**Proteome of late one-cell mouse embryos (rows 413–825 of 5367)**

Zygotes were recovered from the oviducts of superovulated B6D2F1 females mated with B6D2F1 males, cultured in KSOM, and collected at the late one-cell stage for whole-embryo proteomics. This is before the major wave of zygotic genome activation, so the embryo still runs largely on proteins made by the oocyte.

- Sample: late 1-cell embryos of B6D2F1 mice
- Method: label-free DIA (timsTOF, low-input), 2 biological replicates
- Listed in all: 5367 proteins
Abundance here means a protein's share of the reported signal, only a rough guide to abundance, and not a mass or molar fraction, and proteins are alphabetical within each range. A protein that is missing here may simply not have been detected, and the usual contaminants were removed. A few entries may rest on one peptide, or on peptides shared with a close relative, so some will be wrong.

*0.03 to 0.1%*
- Aco2 (Aconitate hydratase, mitochondrial) [Q99KI0]
- Acot7 (Cytosolic acyl coenzyme A thioester hydrolase) [Q91V12]
- Actr2 (Actin-related protein 2) [P61161]
- Adh1 (Alcohol dehydrogenase 1) [P00329]
- Adprh (ADP-ribosylhydrolase ARH1) [P54923]
- Agtr1b (Type-1 angiotensin II receptor B) [P29755]
- Aip (AH receptor-interacting protein) [O08915]
- Aldh1b1 (Aldehyde dehydrogenase X, mitochondrial) [Q9CZS1]
- Aldh6a1 (Methylmalonate-semialdehyde/malonate-semialdehyde dehydrogenase [acylating], mitochondrial) [Q9EQ20]
- Ap1m1 (AP-1 complex subunit mu-1) [P35585]
- Arcn1 (Coatomer subunit delta) [Q5XJY5]
- Arf5 (ADP-ribosylation factor 5) [P84084]
- Arih1 (E3 ubiquitin-protein ligase ARIH1) [Q9Z1K5]
- Arl3 (ADP-ribosylation factor-like protein 3) [Q9WUL7]
- Aspscr1 (Tether containing UBX domain for GLUT4) [Q8VBT9]
- Atad1 (Outer mitochondrial transmembrane helix translocase) [Q9D5T0]
- Atl1 (Atlastin-1) [Q8BH66]
- Atp1a1 (Sodium/potassium-transporting ATPase subunit alpha-1) [Q8VDN2]
- Atp5f1c (ATP synthase F(1) complex subunit gamma, mitochondrial) [Q91VR2]
- Atp6v0d1 (V-type proton ATPase subunit d 1) [P51863]
- Cbr1 (Carbonyl reductase [NADPH] 1) [P48758]
- Cct4 (T-complex protein 1 subunit delta) [P80315]
- Cct5 (T-complex protein 1 subunit epsilon) [P80316]
- Cdk5 (Cyclin-dependent kinase 5) [P49615]
- Cept1 (Choline/ethanolaminephosphotransferase 1) [Q8BGS7]
- Chchd3 (MICOS complex subunit Mic19) [Q9CRB9]
- Chdh (Choline dehydrogenase, mitochondrial) [Q8BJ64]
- Chmp4b (Charged multivesicular body protein 4b) [Q9D8B3]
- Clpb (Mitochondrial disaggregase) [Q60649]
- Clu (Clusterin) [Q06890]
- Coasy (Bifunctional coenzyme A synthase) [Q9DBL7]
- Cops4 (COP9 signalosome complex subunit 4) [O88544]
- Cops5 (COP9 signalosome complex subunit 5) [O35864]
- Coro1c (Coronin-1C) [Q9WUM4]
- Cse1l (Exportin-2) [Q9ERK4]
- Dcaf8 (DDB1- and CUL4-associated factor 8) [Q8N7N5]
- Ddx1 (ATP-dependent RNA helicase DDX1) [Q91VR5]
- Degs1 (Sphingolipid delta(4)-desaturase DES1) [O09005]
- Diaph1 (Protein diaphanous homolog 1) [O08808]
- Dlst (Dihydrolipoyllysine-residue succinyltransferase component of 2-oxoglutarate dehydrogenase complex, mitochondrial) [Q9D2G2]
- Dnaja4 (DnaJ homolog subfamily A member 4) [Q9JMC3]
- Dppa3 (Developmental pluripotency-associated protein 3) [Q8QZY3]
- Eif1ax (Eukaryotic translation initiation factor 1A, X-chromosomal) [Q8BMJ3]
- Eif2s1 (Eukaryotic translation initiation factor 2 subunit 1) [Q6ZWX6]
- Eif2s3y (Eukaryotic translation initiation factor 2 subunit 3, Y-linked) [Q9Z0N2]
- Etf1 (Eukaryotic peptide chain release factor subunit 1) [Q8BWY3]
- Exoc5 (Exocyst complex component 5) [Q3TPX4]
- Fam162a (Protein FAM162A) [Q9D6U8]
- Fam3c (Protein FAM3C) [Q91VU0]
- Fhl1 (Four and a half LIM domains protein 1) [P97447]
- Fkbp4 (Peptidyl-prolyl cis-trans isomerase FKBP4) [P30416]
- Flnb (Filamin-B) [Q80X90]
- Ganab (Neutral alpha-glucosidase AB) [Q8BHN3]
- Gars1 (Glycine--tRNA ligase) [Q9CZD3]
- Glrx3 (Glutaredoxin-3) [Q9CQM9]
- Gnpda2 (Glucosamine-6-phosphate deaminase 2) [Q9CRC9]
- Grhpr (Glyoxylate reductase/hydroxypyruvate reductase) [Q91Z53]
- Hadhb (Trifunctional enzyme subunit beta, mitochondrial) [Q99JY0]
- Hmgb2 (High mobility group protein B2) [P30681]
- Hnrnpa2b1 (Heterogeneous nuclear ribonucleoproteins A2/B1) [O88569]
- Hnrnpc (Heterogeneous nuclear ribonucleoproteins C1/C2) [Q9Z204]
- Hnrnph1 (Heterogeneous nuclear ribonucleoprotein H) [O35737]
- Hspa4l (Heat shock 70 kDa protein 4L) [P48722]
- Ipo5 (Importin-5) [Q8BKC5]
- Ipo8 (Importin-8) [Q7TMY7]
- Jup (Junction plakoglobin) [Q02257]
- Kif21a (Kinesin-like protein KIF21A) [Q9QXL2]
- Krt8 (Keratin, type II cytoskeletal 8) [P11679]
- Lars1 (Leucine--tRNA ligase, cytoplasmic) [Q8BMJ2]
- Letm1 (Mitochondrial proton/calcium exchanger protein) [Q9Z2I0]
- Lrrc47 (Leucine-rich repeat-containing protein 47) [Q505F5]
- Lrrc59 (Leucine-rich repeat-containing protein 59) [Q922Q8]
- Mapk1 (Mitogen-activated protein kinase 1) [P63085]
- Mapk3 (Mitogen-activated protein kinase 3) [Q63844]
- Mapre1 (Microtubule-associated protein RP/EB family member 1) [Q61166]
- Mgst3 (Glutathione S-transferase 3, mitochondrial) [Q9CPU4]
- Mlec (Malectin) [Q6ZQI3]
- Mtco2 (Cytochrome c oxidase subunit 2) [P00405]
- Mtmr7 (Phosphatidylinositol-3-phosphate phosphatase MTMR7) [Q9Z2C9]
- Myh11 (Myosin-11) [O08638]
- Nt5c2 (Cytosolic purine 5'-nucleotidase) [Q3V1L4]
- Oosp3 (Oocyte-secreted protein 3) [G5E8D7]
- Opa1 (Dynamin-like GTPase OPA1, mitochondrial) [P58281]
- Pank2 (Pantothenate kinase 2, mitochondrial) [Q7M753]
- Pcbp2 (Poly(rC)-binding protein 2) [Q61990]
- Pdhb (Pyruvate dehydrogenase E1 component subunit beta, mitochondrial) [Q9D051]
- Pdxdc1 (Pyridoxal-dependent decarboxylase domain-containing protein 1) [Q99K01]
- Pgam1 (Phosphoglycerate mutase 1) [Q9DBJ1]
- Psma1 (Proteasome subunit alpha type-1) [Q9R1P4]
- Psma6 (Proteasome subunit alpha type-6) [Q9QUM9]
- Psmb1 (Proteasome subunit beta type-1) [O09061]
- Psmb4 (Proteasome subunit beta type-4) [P99026]
- Psmc1 (26S proteasome regulatory subunit 4) [P62192]
- Qars1 (Glutamine--tRNA ligase) [Q8BML9]
- Qdpr (Dihydropteridine reductase) [Q8BVI4]
- Rab1a (Ras-related protein Rab-1A) [P62821]
- Rac1 (Ras-related C3 botulinum toxin substrate 1) [P63001]
- Rars1 (Arginine--tRNA ligase, cytoplasmic) [Q9D0I9]
- Rbbp7 (Histone-binding protein RBBP7) [Q60973]
- Rbx1 (E3 ubiquitin-protein ligase RBX1) [P62878]
- Rnf123 (E3 ubiquitin-protein ligase RNF123) [Q5XPI3]
- Rpl11 (Large ribosomal subunit protein uL5) [Q9CXW4]
- Rpl18 (Large ribosomal subunit protein eL18) [P35980]
- Rpl19 (Large ribosomal subunit protein eL19) [P84099]
- Rpl8 (Large ribosomal subunit protein uL2) [P62918]
- Rps12 (Small ribosomal subunit protein eS12) [P63323]
- Rps16 (Small ribosomal subunit protein uS9) [P14131]
- Rps19 (Small ribosomal subunit protein eS19) [Q9CZX8]
- Rpsa (Small ribosomal subunit protein uS2) [P14206]
- Rragc (Ras-related GTP-binding protein C) [Q99K70]
- Sacm1l (Phosphatidylinositol-3-phosphatase SAC1) [Q9EP69]
- Sar1a (Small COPII coat GTPase SAR1A) [P36536]
- Sars1 (Serine--tRNA ligase, cytoplasmic) [P26638]
- Sart3 (Spliceosome associated factor 3, U4/U6 recycling protein) [Q9JLI8]
- Serbp1 (SERPINE1 mRNA-binding protein 1) [Q9CY58]
- Sfn (14-3-3 protein sigma) [O70456]
- Skp1 (S-phase kinase-associated protein 1) [Q9WTX5]
- Slc25a1 (Tricarboxylate transport protein, mitochondrial) [Q8JZU2]
- Snx12 (Sorting nexin-12) [O70493]
- Spry4 (Protein sprouty homolog 4) [Q9WTP2]
- Stub1 (E3 ubiquitin-protein ligase CHIP) [Q9WUD1]
- Tacc2 (Transforming acidic coiled-coil-containing protein 2) [Q9JJG0]
- Tcl1a (T-cell leukemia/lymphoma protein 1A) [P56280]
- Tet2 (Methylcytosine dioxygenase TET2) [Q4JK59]
- Tm9sf2 (Transmembrane 9 superfamily member 2) [P58021]
- Tpd52 (Tumor protein D52) [Q62393]
- Tpi1 (Triosephosphate isomerase) [P17751]
- Tubb1 (Tubulin beta-1 chain) [A2AQ07]
- Txnl1 (Thioredoxin-like protein 1) [Q8CDN6]
- Uba6 (Ubiquitin-like modifier-activating enzyme 6) [Q8C7R4]
- Ube2n (Ubiquitin-conjugating enzyme E2 N) [P61089]
- Ubr4 (E3 ubiquitin-protein ligase UBR4) [A2AN08]
- Uqcrfs1 (Cytochrome b-c1 complex subunit Rieske, mitochondrial) [Q9CR68]
- Uso1 (General vesicular transport factor p115) [Q9Z1Z0]
- Usp5 (Ubiquitin carboxyl-terminal hydrolase 5) [P56399]
- Vamp7 (Vesicle-associated membrane protein 7) [P70280]
- Vbp1 (Prefoldin subunit 3) [P61759]
- Vps26a (Vacuolar protein sorting-associated protein 26A) [P40336]
- Vta1 (Vacuolar protein sorting-associated protein VTA1 homolog) [Q9CR26]
- Wars1 (Tryptophan--tRNA ligase, cytoplasmic) [P32921]
- Washc4 (WASH complex subunit 4) [Q3UMB9]
- Wdr82 (WD repeat-containing protein 82) [Q8BFQ4]

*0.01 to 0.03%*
- Aaas (Aladin) [P58742]
- Abhd16a (Phosphatidylserine lipase ABHD16A) [Q9Z1Q2]
- Acbd5 (Acyl-CoA-binding domain-containing protein 5) [Q5XG73]
- Accsl (Probable inactive 1-aminocyclopropane-1-carboxylate synthase-like protein 2) [Q3UX83]
- Actr3 (Actin-related protein 3) [Q99JY9]
- Ada (Adenosine deaminase) [P03958]
- Adpgk (ADP-dependent glucokinase) [Q8VDL4]
- Adrm1 (Proteasomal ubiquitin receptor ADRM1) [Q9JKV1]
- Adsl (Adenylosuccinate lyase) [P54822]
- Amacr (Alpha-methylacyl-CoA racemase) [O09174]
- Anp32b (Acidic leucine-rich nuclear phosphoprotein 32 family member B) [Q9EST5]
- Anxa2 (Annexin A2) [P07356]
- Ap1b1 (AP-1 complex subunit beta-1) [O35643]
- Ap1m2 (AP-1 complex subunit mu-2) [Q9WVP1]
- Ap2b1 (AP-2 complex subunit beta) [Q9DBG3]
- Arl1 (ADP-ribosylation factor-like protein 1) [P61211]
- Arpc3 (Actin-related protein 2/3 complex subunit 3) [Q9JM76]
- Asz1 (Ankyrin repeat, SAM and basic leucine zipper domain-containing protein 1) [Q8VD46]
- Atg5 (Autophagy protein 5) [Q99J83]
- Atl2 (Atlastin-2) [Q6PA06]
- Atp1a3 (Sodium/potassium-transporting ATPase subunit alpha-3) [Q6PIC6]
- Atp2a2 (Sarcoplasmic/endoplasmic reticulum calcium ATPase 2) [O55143]
- Atp5pb (ATP synthase peripheral stalk subunit b, mitochondrial) [Q9CQQ7]
- Atp5pd (ATP synthase peripheral stalk subunit d, mitochondrial) [Q9DCX2]
- Atp6ap2 (Renin receptor) [Q9CYN9]
- Atp6v1e1 (V-type proton ATPase subunit E 1) [P50518]
- Atp6v1h (V-type proton ATPase subunit H) [Q8BVE3]
- Atxn2l (Ataxin-2-like protein) [Q7TQH0]
- Bag6 (Large proline-rich protein BAG6) [Q9Z1R2]
- Bscl2 (Seipin) [Q9Z2E9]
- Bub3 (Mitotic checkpoint protein BUB3) [Q9WVA3]
- C2cd5 (C2 domain-containing protein 5) [Q7TPS5]
- Cap1 (Adenylyl cyclase-associated protein 1) [P40124]
- Cars1 (Cysteine--tRNA ligase, cytoplasmic) [Q9ER72]
- Ccdc88b (Coiled-coil domain-containing protein 88B) [Q4QRL3]
- Cgn (Cingulin) [P59242]
- Chek1 (Serine/threonine-protein kinase Chk1) [O35280]
- Cit (Citron Rho-interacting kinase) [P49025]
- Cnot1 (CCR4-NOT transcription complex subunit 1) [Q6ZQ08]
- Copb1 (Coatomer subunit beta) [Q9JIF7]
- Cox5b (Cytochrome c oxidase subunit 5B, mitochondrial) [P19536]
- Creld2 (Protein disulfide isomerase Creld2) [Q9CYA0]
- Crk (Adapter molecule crk) [Q64010]
- Csad (Cysteine sulfinic acid decarboxylase) [Q9DBE0]
- Ctbp2 (C-terminal-binding protein 2) [P56546]
- Cul4b (Cullin-4B) [A2A432]
- Cyc1 (Cytochrome c1, heme protein, mitochondrial) [Q9D0M3]
- Dad1 (Dolichyl-diphosphooligosaccharide--protein glycosyltransferase subunit DAD1) [P61804]
- Dars1 (Aspartate--tRNA ligase, cytoplasmic) [Q922B2]
- Dclk2 (Serine/threonine-protein kinase DCLK2) [Q6PGN3]
- Dcp1a (mRNA-decapping enzyme 1A) [Q91YD3]
- Dcun1d1 (DCN1-like protein 1) [Q9QZ73]
- Dhfr (Dihydrofolate reductase) [P00375]
- Dlat (Dihydrolipoyllysine-residue acetyltransferase component of pyruvate dehydrogenase complex, mitochondrial) [Q8BMF4]
- Dnaaf5 (Dynein axonemal assembly factor 5) [B9EJR8]
- Dnaja1 (DnaJ homolog subfamily A member 1) [P63037]
- Dnaja2 (DnaJ homolog subfamily A member 2) [Q9QYJ0]
- Dnaja3 (DnaJ homolog subfamily A member 3, mitochondrial) [Q99M87]
- Dnajb4 (DnaJ homolog subfamily B member 4) [Q9D832]
- Dnajc3 (DnaJ homolog subfamily C member 3) [Q91YW3]
- Dtx2 (Probable E3 ubiquitin-protein ligase DTX2) [Q8R3P2]
- Dync1li1 (Cytoplasmic dynein 1 light intermediate chain 1) [Q8R1Q8]
- Ebpl (Emopamil-binding protein-like) [Q9D0P0]
- Echs1 (Enoyl-CoA hydratase, mitochondrial) [Q8BH95]
- Edc4 (Enhancer of mRNA-decapping protein 4) [Q3UJB9]
- Eef1b (Elongation factor 1-beta) [O70251]
- Eef2k (Eukaryotic elongation factor 2 kinase) [O08796]
- Efl1 (Elongation factor-like GTPase 1) [Q8C0D5]
- Ehd3 (EH domain-containing protein 3) [Q9QXY6]
- Ehmt2 (Histone-lysine N-methyltransferase EHMT2) [Q9Z148]
- Eif2ak3 (Eukaryotic translation initiation factor 2-alpha kinase 3) [Q9Z2B5]
- Eif2b1 (Translation initiation factor eIF2B subunit alpha) [Q99LC8]
- Eif2s3x (Eukaryotic translation initiation factor 2 subunit 3, X-linked) [Q9Z0N1]
- Eif3a (Eukaryotic translation initiation factor 3 subunit A) [P23116]
- Eif3c (Eukaryotic translation initiation factor 3 subunit C) [Q8R1B4]
- Eif4a2 (Eukaryotic initiation factor 4A-II) [P10630]
- Eif4e1b (Eukaryotic translation initiation factor 4E type 1B) [Q3UTA9]
- Eif4g1 (Eukaryotic translation initiation factor 4 gamma 1) [Q6NZJ6]
- Eif4h (Eukaryotic translation initiation factor 4H) [Q9WUK2]
- Eif5 (Eukaryotic translation initiation factor 5) [P59325]
- Eif5a (Eukaryotic translation initiation factor 5A-1) [P63242]
- Eif6 (Eukaryotic translation initiation factor 6) [O55135]
- Etfa (Electron transfer flavoprotein subunit alpha, mitochondrial) [Q99LC5]
- Farsb (Phenylalanine--tRNA ligase beta subunit) [Q9WUA2]
- Fau (Ubiquitin-like FUBI-ribosomal protein eS30 fusion protein) [P62862]
- Fbp1 (Fructose-1,6-bisphosphatase 1) [Q9QXD6]
- Fsd1 (Fibronectin type III and SPRY domain-containing protein 1) [Q7TPM6]
- Gdf9 (Growth/differentiation factor 9) [Q07105]
- Gk (Glycerol kinase) [Q64516]
- Gnl1 (Guanine nucleotide-binding protein-like 1) [P36916]
- Gnpda1 (Glucosamine-6-phosphate deaminase 1) [O88958]
- Gpalpp1 (GPALPP motifs-containing protein 1) [Q69ZC8]
- Gsr (Glutathione reductase, mitochondrial) [P47791]
- Gstt2 (Glutathione S-transferase theta-2) [Q61133]
- Gys1 (Glycogen [starch] synthase, muscle) [Q9Z1E4]
- Hat1 (Histone acetyltransferase type B catalytic subunit) [Q8BY71]
- Hectd1 (E3 ubiquitin-protein ligase HECTD1) [Q69ZR2]
- Huwe1 (E3 ubiquitin-protein ligase HUWE1) [Q7TMY8]
- Idh1 (Isocitrate dehydrogenase [NADP] cytoplasmic) [O88844]
- Itsn2 (Intersectin-2) [Q9Z0R6]
- Khdc1c (KH homology domain-containing protein 1C) [Q4KL78]
- Lman2 (Vesicular integral-membrane protein VIP36) [Q9DBH5]
- Lpcat1 (Lysophosphatidylcholine acyltransferase 1) [Q3TFD2]
- Lpin2 (Phosphatidate phosphatase LPIN2) [Q99PI5]
- Lsm2 (U6 snRNA-associated Sm-like protein LSm2) [O35900]
- Lsm3 (U6 snRNA-associated Sm-like protein LSm3) [P62311]
- Lyrm4 (LYR motif-containing protein 4) [Q8K215]
- Macroh2a2 (Core histone macro-H2A.2) [Q8CCK0]
- Man2c1 (Alpha-mannosidase 2C1) [Q91W89]
- Map3k19 (Mitogen-activated protein kinase kinase kinase 19) [E9Q3S4]
- Mark2 (Serine/threonine-protein kinase MARK2) [Q05512]
- Mdm4 (Protein Mdm4) [O35618]
- Me2 (NAD-dependent malic enzyme, mitochondrial) [Q99KE1]
- Metap2 (Methionine aminopeptidase 2) [O08663]
- Mfge8 (Lactadherin) [P21956]
- Micos13 (MICOS complex subunit MIC13) [Q8R404]
- Mms19 (MMS19 nucleotide excision repair protein homolog) [Q9D071]
- Mocs3 (Adenylyltransferase and sulfurtransferase MOCS3) [A2BDX3]
- Mrpl40 (Large ribosomal subunit protein mL40) [Q9Z2Q5]
- Msn (Moesin) [P26041]
- Mthfd1l (Monofunctional C1-tetrahydrofolate synthase, mitochondrial) [Q3V3R1]
- Myo5b (Unconventional myosin-Vb) [P21271]
- Naa30 (N-alpha-acetyltransferase 30) [Q8CES0]
- Naa50 (N-alpha-acetyltransferase 50) [Q6PGB6]
- Nans (N-acetylneuraminate-9-phosphate synthase) [Q99J77]
- Nap1l1 (Nucleosome assembly protein 1-like 1) [P28656]
- Napa (Alpha-soluble NSF attachment protein) [Q9DB05]
- Nars1 (Asparagine--tRNA ligase, cytoplasmic) [Q8BP47]
- Naxe (NAD(P)H-hydrate epimerase) [Q8K4Z3]
- Nceh1 (Neutral cholesterol ester hydrolase 1) [Q8BLF1]
- Ncstn (Nicastrin) [P57716]
- Ndufa13 (NADH dehydrogenase [ubiquinone] 1 alpha subcomplex subunit 13) [Q9ERS2]
- Ndufb10 (NADH dehydrogenase [ubiquinone] 1 beta subcomplex subunit 10) [Q9DCS9]
- Ndufb6 (NADH dehydrogenase [ubiquinone] 1 beta subcomplex subunit 6) [Q3UIU2]
- Ndufs1 (NADH-ubiquinone oxidoreductase 75 kDa subunit, mitochondrial) [Q91VD9]
- Nlrp9a (NACHT, LRR and PYD domains-containing protein 9A) [Q66X03]
- Nme2 (Nucleoside diphosphate kinase B) [Q01768]
- Ola1 (Obg-like ATPase 1) [Q9CZ30]
- Parp12 (Protein mono-ADP-ribosyltransferase PARP12) [Q8BZ20]
- Paxbp1 (PAX3- and PAX7-binding protein 1) [P58501]
- Pccb (Propionyl-CoA carboxylase beta chain, mitochondrial) [Q99MN9]
- Pdha1 (Pyruvate dehydrogenase E1 component subunit alpha, somatic form, mitochondrial) [P35486]
- Pdpk1 (3-phosphoinositide-dependent protein kinase 1) [Q9Z2A0]
- Pdzk1 (Na(+)/H(+) exchange regulatory cofactor NHE-RF3) [Q9JIL4]
- Pex14 (Peroxisomal membrane protein PEX14) [Q9R0A0]
- Pfn2 (Profilin-2) [Q9JJV2]
- Pgam5 (Serine/threonine-protein phosphatase PGAM5, mitochondrial) [Q8BX10]
- Pgls (6-phosphogluconolactonase) [Q9CQ60]
- Pgm2l1 (Glucose 1,6-bisphosphate synthase) [Q8CAA7]
- Pgrmc2 (Membrane-associated progesterone receptor component 2) [Q80UU9]
- Pigs (GPI-anchor transamidase component PIGS) [Q6PD26]
- Pisd (Phosphatidylserine decarboxylase proenzyme, mitochondrial) [Q8BSF4]
- Pithd1 (PITH domain-containing protein 1) [Q8BWR2]
- Pitrm1 (Presequence protease, mitochondrial) [Q8K411]
- Pkp1 (Plakophilin-1) [P97350]
- Plat (Tissue-type plasminogen activator) [P11214]
- Pld1 (Phospholipase D1) [Q9Z280]
- Por (NADPH--cytochrome P450 reductase) [P37040]
- Ppm1b (Protein phosphatase 1B) [P36993]
- Ppox (Protoporphyrinogen oxidase) [P51175]
- Ppp1ca (Serine/threonine-protein phosphatase PP1-alpha catalytic subunit) [P62137]
- Ppp1r7 (Protein phosphatase 1 regulatory subunit 7) [Q3UM45]
- Ppp2ca (Serine/threonine-protein phosphatase 2A catalytic subunit alpha isoform) [P63330]
- Ppp2r5c (Serine/threonine-protein phosphatase 2A 56 kDa regulatory subunit gamma isoform) [Q60996]
- Ppp4r1 (Serine/threonine-protein phosphatase 4 regulatory subunit 1) [Q8K2V1]
- Preb (Guanine nucleotide-exchange factor SEC12) [Q9WUQ2]
- Prune1 (Exopolyphosphatase PRUNE1) [Q8BIW1]
- Psma2 (Proteasome subunit alpha type-2) [P49722]
- Psma4 (Proteasome subunit alpha type-4) [Q9R1P0]
- Psmb2 (Proteasome subunit beta type-2) [Q9R1P3]
- Psmc2 (26S proteasome regulatory subunit 7) [P46471]
- Psmd1 (26S proteasome non-ATPase regulatory subunit 1) [Q3TXS7]
- Psmd11 (26S proteasome non-ATPase regulatory subunit 11) [Q8BG32]
- Psmd3 (26S proteasome non-ATPase regulatory subunit 3) [P14685]
- Psmd6 (26S proteasome non-ATPase regulatory subunit 6) [Q99JI4]
- Psmd9 (26S proteasome non-ATPase regulatory subunit 9) [Q9CR00]
- Psmf1 (Proteasome inhibitor PI31 subunit) [Q8BHL8]
- Ptgis (Prostacyclin synthase) [O35074]
- Ptpn11 (Tyrosine-protein phosphatase non-receptor type 11) [P35235]
- Ptpn18 (Tyrosine-protein phosphatase non-receptor type 18) [Q61152]
- Rab18 (Ras-related protein Rab-18) [P35293]
- Rab3gap1 (Rab3 GTPase-activating protein catalytic subunit) [Q80UJ7]
- Rab4b (Ras-related protein Rab-4B) [Q91ZR1]
- Rab6a (Ras-related protein Rab-6A) [P35279]
- Reep5 (Receptor expression-enhancing protein 5) [Q60870]
- Rhot2 (Mitochondrial Rho GTPase 2) [Q8JZN7]
- Rmdn3 (Regulator of microtubule dynamics protein 3) [Q3UJU9]
- Rnf220 (E3 ubiquitin-protein ligase Rnf220) [Q6PDX6]
- Rpl10 (Large ribosomal subunit protein uL16) [Q6ZWV3]
- Rpl13a (Large ribosomal subunit protein uL13) [P19253]
- Rpl15 (Large ribosomal subunit protein eL15) [Q9CZM2]
- Rpl17 (Large ribosomal subunit protein uL22) [Q9CPR4]
- Rpl27 (Large ribosomal subunit protein eL27) [P61358]
- Rpl3 (Large ribosomal subunit protein uL3) [P27659]
- Rpl35 (Large ribosomal subunit protein uL29) [Q6ZWV7]
- Rpl36 (Large ribosomal subunit protein eL36) [P47964]
- Rpl4 (Large ribosomal subunit protein uL4) [Q9D8E6]
- Rpn2 (Dolichyl-diphosphooligosaccharide--protein glycosyltransferase subunit 2) [Q9DBG6]
- Rps10 (Small ribosomal subunit protein eS10) [P63325]
- Rps11 (Small ribosomal subunit protein uS17) [P62281]
- Rps13 (Small ribosomal subunit protein uS15) [P62301]
- Rps15a (Small ribosomal subunit protein uS8) [P62245]
- Rps20 (Small ribosomal subunit protein uS10) [P60867]
- Rps23 (Small ribosomal subunit protein uS12) [P62267]
- Rps3a (Small ribosomal subunit protein eS1) [P97351]
- Rrm2 (Ribonucleoside-diphosphate reductase subunit M2) [P11157]
- Rrm2b (Ribonucleoside-diphosphate reductase subunit M2 B) [Q6PEE3]
- Rtcb (RNA-splicing ligase RtcB homolog) [Q99LF4]
- Ruvbl2 (RuvB-like 2) [Q9WTM5]
- Samm50 (Sorting and assembly machinery component 50 homolog) [Q8BGH2]
- Sbds (Ribosome maturation protein SBDS) [P70122]
- Sec22b (Vesicle-trafficking protein SEC22b) [O08547]
- Sec31a (Protein transport protein Sec31A) [Q3UPL0]
- Sfpq (Splicing factor, proline- and glutamine-rich) [Q8VIJ6]
- Sh3bgrl3 (SH3 domain-binding glutamic acid-rich-like protein 3) [Q91VW3]
- Sil1 (Nucleotide exchange factor SIL1) [Q9EPK6]
- Ski (Ski oncogene) [Q60698]
- Slc12a9 (Solute carrier family 12 member 9) [Q99MR3]
- Slc25a4 (ADP/ATP translocase 1) [P48962]
- Slc3a2 (Amino acid transporter heavy chain SLC3A2) [P10852]
- Slc7a6os (Probable RNA polymerase II nuclear localization protein SLC7A6OS) [Q7TPE5]
- Slit2 (Slit homolog 2 protein) [Q9R1B9]
- Snd1 (Staphylococcal nuclease domain-containing protein 1) [Q78PY7]
- Snrpe (Small nuclear ribonucleoprotein E) [P62305]
- Snrpg (Small nuclear ribonucleoprotein G) [P62309]
- Snx3 (Sorting nexin-3) [O70492]
- Spast (Spastin) [Q9QYY8]
- Srrm2 (Serine/arginine repetitive matrix protein 2) [Q8BTI8]
- Srsf3 (Serine/arginine-rich splicing factor 3) [P84104]
- Stat3 (Signal transducer and activator of transcription 3) [P42227]
- Stoml2 (Stomatin-like protein 2, mitochondrial) [Q99JB2]
- Strn (Striatin) [O55106]
- Stx17 (Syntaxin-17) [Q9D0I4]
- Sucla2 (Succinate--CoA ligase [ADP-forming] subunit beta, mitochondrial) [Q9Z2I9]
- Sumo2 (Small ubiquitin-related modifier 2) [P61957]
- Syngr3 (Synaptogyrin-3) [Q8R191]
- Synj1 (Synaptojanin-1) [Q8CHC4]
- Sypl1 (Synaptophysin-like protein 1) [O09117]
- Tbcd (Tubulin-specific chaperone D) [Q8BYA0]
- Tcl1b1 (Protein TCL1B1) [P56840]
- Tfam (Transcription factor A, mitochondrial) [P40630]
- Timm44 (Mitochondrial import inner membrane translocase subunit TIM44) [O35857]
- Tnks1bp1 (182 kDa tankyrase-1-binding protein) [P58871]
- Tpd52l2 (Tumor protein D54) [Q9CYZ2]
- Tpmt (Thiopurine S-methyltransferase) [O55060]
- Tpp2 (Tripeptidyl-peptidase 2) [Q64514]
- Trap1 (Heat shock protein 75 kDa, mitochondrial) [Q9CQN1]
- Trappc3 (Trafficking protein particle complex subunit 3) [O55013]
- Trim28 (Transcription intermediary factor 1-beta) [Q62318]
- Trrap (Transformation/transcription domain-associated protein) [Q80YV3]
- Ttc9c (Tetratricopeptide repeat protein 9C) [Q810A3]
- Tuba1c (Tubulin alpha-1C chain) [P68373]
- Tubb3 (Tubulin beta-3 chain) [Q9ERD7]
- Tufm (Elongation factor Tu, mitochondrial) [Q8BFR5]
- Tusc3 (Dolichyl-diphosphooligosaccharide--protein glycosyltransferase subunit TUSC3) [Q8BTV1]
- Uba2 (SUMO-activating enzyme subunit 2) [Q9Z1F9]
- Ubfd1 (Ubiquitin domain-containing protein UBFD1) [Q78JW9]
- Uqcr10 (Cytochrome b-c1 complex subunit 9) [Q8R1I1]
- Uqcrb (Cytochrome b-c1 complex subunit 7) [Q9D855]
- Usp14 (Ubiquitin carboxyl-terminal hydrolase 14) [Q9JMA1]
- Usp15 (Ubiquitin carboxyl-terminal hydrolase 15) [Q8R5H1]
- Usp19 (Ubiquitin carboxyl-terminal hydrolase 19) [Q3UJD6]
- Usp7 (Ubiquitin carboxyl-terminal hydrolase 7) [Q6A4J8]
- Vma12 (Vacuolar ATPase assembly protein VMA12) [Q5SYH2]
- Vma21 (Vacuolar ATPase assembly integral membrane protein Vma21) [Q78T54]
- Vps29 (Vacuolar protein sorting-associated protein 29) [Q9QZ88]
- Vps35 (Vacuolar protein sorting-associated protein 35) [Q9EQH3]
- Wdr5 (WD repeat-containing protein 5) [P61965]
- Wnk2 (Serine/threonine-protein kinase WNK2) [Q3UH66]
- Xpo7 (Exportin-7) [Q9EPK7]
- Zwilch (Protein zwilch homolog) [Q8R060]